Title: Gallus gallus P3H1, Prolyl 3-hydroxylase 1

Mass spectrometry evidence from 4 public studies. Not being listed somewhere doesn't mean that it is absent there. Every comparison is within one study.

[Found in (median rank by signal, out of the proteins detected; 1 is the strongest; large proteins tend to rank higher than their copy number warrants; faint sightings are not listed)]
- embryonic fibroblasts: #230 of 2300 (1 study)
- DF-1 cells: #900 of 2800 (1 study)
- DF-1 cells (Gallus gallus with Infectious bursal disease virus): #970 of 2900 (1 study)
- midbrain: #2700 of 5800 (1 study)

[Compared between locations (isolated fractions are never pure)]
- Gallus gallus embryo cells | migrasomes (collagen) vs cell body | 2.9-fold higher (n=3)
- Gallus gallus embryo cells | migrasomes (trypsin) vs cell body | 2.6-fold higher (n=2)